**Ifnar2 Interferon alpha/beta receptor 2 in Mus musculus [O35664]**

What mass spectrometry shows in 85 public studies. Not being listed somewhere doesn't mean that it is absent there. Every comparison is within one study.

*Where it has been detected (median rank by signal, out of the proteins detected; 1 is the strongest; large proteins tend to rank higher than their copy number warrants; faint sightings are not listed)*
- urine — no. 100 of 500 (6 studies, 69 to 160)
- ascites — no. 190 of 1500 (2 studies)
- cerebrospinal fluid — no. 240 of 1500 (6 studies, 170 to 370)
- blood plasma — no. 180 of 800 (10 studies, middle half 170 to 250)
- blood serum — no. 160 of 430 (6 studies, 140 to 250)
- afferent mesenteric lymph — no. 180 of 330 (1 study)
- synovial fluid — no. 460 of 2000 (1 study)
- amniotic fluid — no. 280 of 530 (1 study)
- saliva — no. 950 of 2700 (1 study)
- bronchoalveolar lavage fluid — no. 1100 of 1900 (2 studies, 200 to 1900)
- bone marrow neutrophils — no. 1700 of 3700 (2 studies, 1600 to 1900)
- subcutaneous adipose tissue — no. 3500 of 8700 (1 study)
- visceral adipose tissue — no. 3500 of 8700 (1 study)
- forearm bone — no. 3000 of 6400 (1 study)
- pelvis — no. 3000 of 6100 (1 study)
- epididymal white adipose tissue — no. 3300 of 6700 (2 studies, 2800 to 3800)
- femur — no. 3300 of 6200 (1 study)
- brown adipose tissue — no. 3500 of 7000 (2 studies, 3000 to 4000)
- splenic red pulp macrophages — no. 3600 of 6400 (1 study)
- lung fibroblasts — no. 3800 of 7100 (1 study)
- calvaria — no. 3000 of 4600 (1 study)
- CD8 T cells — no. 3900 of 7100 (2 studies, 3300 to 4500)
- lung — no. 4000 of 7400 (4 studies, 3000 to 5200)
- CD4+ T cells — no. 4300 of 7100 (1 study)
- liver — no. 4800 of 8700 (4 studies, 3100 to 7300)
- liver sinusoidal endothelial cells — no. 4300 of 6500 (1 study)
- bone marrow-derived macrophages — no. 4300 of 6300 (2 studies, 4200 to 4500)
- embryonic fibroblasts — no. 4600 of 6900 (1 study)
- glomeruli — no. 5500 of 9700 (1 study)
- mast cells — no. 4500 of 6600 (1 study)
- gonadal white adipocytes — no. 4900 of 7600 (1 study)
- spinal cord macrophages — no. 5200 of 8400 (1 study)
- microglia — no. 5000 of 7400 (3 studies, 4100 to 6400)
- spleen — no. 5600 of 8400 (2 studies, 5200 to 5900)

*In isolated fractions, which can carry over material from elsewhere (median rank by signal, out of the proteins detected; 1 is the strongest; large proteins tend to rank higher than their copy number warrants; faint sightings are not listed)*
- blood serum, glycoprotein enrichment — no. 100 of 600 (1 study)
- embryonic fibroblasts, cell surface — no. 140 of 570 (1 study)
- blood serum, HDL — no. 170 of 610 (1 study)
- M1 myeloid leukemia cells, cell surface — no. 230 of 800 (1 study)
- 9091 pancreatic cancer cells, culture medium — no. 520 of 2700 (1 study)
- 8661 pancreatic cancer cells, culture medium — no. 560 of 2600 (1 study)
- bone marrow, membranes — no. 2200 of 8500 (1 study)

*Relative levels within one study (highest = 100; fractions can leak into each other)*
- fractions of 4T1 cells: motile vesicles 100, 2800 g pellet 40, blebbisomes 12, small extracellular vesicles 12, down to large extracellular vesicles 10

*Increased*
- GATA-2 -77 enhancer mutant vs wild type — FACS-sorted blood progenitor cells from mice — 2-fold (n=3)
- A30P alpha-synuclein transgenic vs wild type, at 18 months of age — cerebrospinal fluid of mice — 1.6-fold (n=6)
- 18 months vs 3 months of age, A30P transgenic — cerebrospinal fluid of mice — 1.7-fold (n=6)
- high-fat diet-induced obesity vs chow-fed control — inguinal white adipose tissue of adult male C57BL/6J mice — 2-fold (n=5)
- bleomycin (21 days) vs PBS, in wild type — lung of adult C57BL/6J mice — 1.4-fold (n=3)
- IL-4 vs untreated — cultured primary mouse mast cells — 1.6-fold (n=4)
- IgE and IL-4 vs untreated — cultured primary mouse mast cells — 1.8-fold (n=4)
- cerulein-induced acute pancreatitis vs sham — pancreas of mice — 2-fold (n=6)
- imiquimod with vehicle gel vs vehicle gel only — back skin of adult mice — 2-fold (n=6)

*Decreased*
- trametinib plus nintedanib (3 days) vs untreated — secreted proteins in concentrated culture supernatant of mouse 9091 pancreatic cancer cells — 3.9-fold (n=3)
- trametinib plus nintedanib (7 days) vs untreated — secreted proteins in concentrated culture supernatant of mouse 9091 pancreatic cancer cells — 4-fold (n=3)
- day 15 vs day 13 — amniotic fluid of mouse fetuses — 2-fold (n=3)
- LPS (48 h) vs unchallenged, wild type mice — bronchoalveolar lavage fluid of mice — 1.4-fold
- LPS (48 h) vs unchallenged, mannose receptor knockout mice — bronchoalveolar lavage fluid of mice — 1.6-fold
- CD3/CD28 activation for 48 h vs non-stimulated, empty vector — primary CD4+ T cells from mice transduced with an empty vector — 3.3-fold (n=4)
- medium from Atg7 knockout adipocytes vs medium from wild type adipocytes, both on high-fat diet — medium conditioned for 24 h by gonadal white adipose tissue adipocytes from high-fat-diet-fed mice — 3.2-fold (n=4)
- Adh5 knockout vs wild type, both bleomycin-treated — lung of adult C57BL/6J mice — 1.4-fold (n=3)
- 450 mOsm/l medium vs 350 mOsm/l control, both at 37 °C — quiescent primary lung fibroblasts from mice, grown to confluence in culture — 1.8-fold (n=2)
- 32 °C vs 37 °C, both in 350 mOsm/l medium — quiescent primary lung fibroblasts from mice, grown to confluence in culture — 2.1-fold (n=2)
- 24 h 2D culture of primary hepatocytes vs whole liver — primary hepatocytes isolated from liver of adult male C57BL/6NTac mice and 2D-cultured vs liver of adult male C57BL/6NTac mice — quantified only in Liver (n=8)

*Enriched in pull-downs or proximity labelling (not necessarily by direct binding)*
- lock-HRP conjugate vs unlinked lock and HRP mixture, on pMHC N4 probes — streptavidin pull-downs of biotin-tagged proteins from OT-1 CD8+ T cells on DNA tension probe surfaces presenting pMHC N4 — 4.2-fold (n=3)

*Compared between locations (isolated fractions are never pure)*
- MoVes vs small EVs — extracellular vesicles from mouse 4T1 breast cancer cells — 9.5-fold higher (n=3)
- MoVes vs large EVs — extracellular vesicles from mouse 4T1 breast cancer cells — 7.4-fold higher (n=3)
- pDC vs cDC2 — Mus musculus — 3.9-fold higher (n=4)
- TIS vs parental cell lysate — Mus musculus T-cell blasts — 22-fold higher (n=3)
- exosomes vs parental cell lysate — Mus musculus T-cell blasts — 18-fold higher (n=3)
- TIS vs parental cell lysate — Mus musculus T-cell blasts — 34-fold higher (n=3)

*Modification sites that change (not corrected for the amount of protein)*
- S403 phosphorylation (O35664): TNF vs untreated, both insulin-stimulated — mouse 3T3-L1 adipocytes differentiated in culture — 5.3-fold higher (n=4)
- S403 phosphorylation (O35664): TNF vs untreated, both unstimulated — mouse 3T3-L1 adipocytes differentiated in culture — 4.5-fold higher (n=4)
- S403 phosphorylation (O35664): JAK2 V617F vs wild-type JAK2, both untreated — mouse Ba/F3 pro-B cells expressing JAK2 — 1.6-fold lower (n=4)
- S403 phosphorylation (O35664): MEK inhibitor vs DMSO — mouse Ba/F3 pro-B cells expressing JAK2 V617F — 1.5-fold higher (n=4)
- S403 phosphorylation (O35664): quizartinib (24 h) vs untreated — mouse Ba/F3 cells expressing FLT3-ITD with the insertion in the juxtamembrane domain — 1.6-fold higher (n=4)
- S403 phosphorylation (O35664): human ULK1 re-expression vs vector control, both starved in HBSS — ULK1/ULK2 double knockout mouse embryonic fibroblasts — 1.8-fold lower (n=5)
- S432 phosphorylation (O35664): insulin (100 nM, 10 min) vs no insulin, in MPQ-treated cells — mouse 3T3-L1 adipocytes differentiated in culture — 6-fold higher (n=4)
- S432 phosphorylation (O35664): antimycin A vs untreated, both insulin-stimulated — mouse 3T3-L1 adipocytes differentiated in culture — 5.9-fold lower (n=4)